== Uncharacterized epimerase/dehydratase SAOUHSC_00535 (SAOUHSC_00535) in Staphylococcus aureus [Q2G0M5] ==

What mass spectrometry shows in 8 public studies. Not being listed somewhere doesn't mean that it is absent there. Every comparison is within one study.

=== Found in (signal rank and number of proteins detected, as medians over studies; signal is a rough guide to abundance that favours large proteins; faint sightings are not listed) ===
- cultured cells — rank 200 of 1500 (7 studies, 66 to 670)

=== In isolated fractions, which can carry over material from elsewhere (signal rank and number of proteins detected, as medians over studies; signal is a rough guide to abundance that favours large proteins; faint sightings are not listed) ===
- cultured cells, cell surface — rank 220 of 750 (1 study)

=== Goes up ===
- monensin-resistant mutant 1 vs susceptible parent strain — Staphylococcus aureus USA300 JE2 strains grown in Mueller-Hinton broth — 1.4× (n=2)
- monensin-resistant mutant 2 vs susceptible parent strain — Staphylococcus aureus USA300 JE2 strains grown in Mueller-Hinton broth — 1.7× (n=2)
- monensin-resistant mutant 4 vs susceptible parent strain — Staphylococcus aureus USA300 JE2 strains grown in Mueller-Hinton broth — 1.3× (n=2)